BAZ1B Bromodomain adjacent to zinc finger domain 1B in Bos taurus

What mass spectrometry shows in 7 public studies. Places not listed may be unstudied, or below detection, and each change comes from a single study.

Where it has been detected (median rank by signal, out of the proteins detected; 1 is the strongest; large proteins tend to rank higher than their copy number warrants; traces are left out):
  peripheral blood lymphocytes [#480 of 1900 (1 study)]
  MDBK cells [#1400 of 3100 (1 study)]
  MDBK cells (Bos taurus with Caprine alphaherpesvirus 1) [#1500 of 3100 (1 study)]
  myoblasts [#1900 of 4800 (1 study)]
  anterior pituitary [#2000 of 3800 (1 study)]
  arcuate nucleus [#2500 of 4300 (1 study)]
  testis [#3100 of 4400 (1 study)]

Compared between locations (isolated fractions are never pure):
  ovarian cortex vs ovarian medulla — Bos taurus decellularized extracellular matrix — 2.2x higher (n=10)